## CYP4B1 (Cytochrome P450 4B1), Homo sapiens

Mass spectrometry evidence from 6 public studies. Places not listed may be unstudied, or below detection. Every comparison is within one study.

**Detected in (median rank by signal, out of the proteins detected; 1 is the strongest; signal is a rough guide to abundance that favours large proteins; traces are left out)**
nasal epithelium ALI culture	no. 1400 of 4300 (1 study)
pheochromocytoma cells	no. 1800 of 3600 (1 study)
nasal epithelium ALI culture (Homo sapiens with Severe acute respiratory syndrome coronavirus 2)	no. 2200 of 4300 (1 study)
glioblastoma cells	no. 3300 of 7200 (1 study)
organotypic epidermis	no. 4200 of 6700 (1 study)
skin organoid epidermis	no. 4600 of 7100 (1 study)

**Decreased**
SARS-CoV-2 infection (72 h) vs mock infection [primary human nasal epithelial cells differentiated at air-liquid interface]: 2.5× (n=6)

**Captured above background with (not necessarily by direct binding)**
wild-type envelope pull-down vs control pull-down [anti-FLAG pull-downs from human HaCaT keratinocytes expressing FLAG-tagged dengue virus envelope protein]: 3.9× (n=3)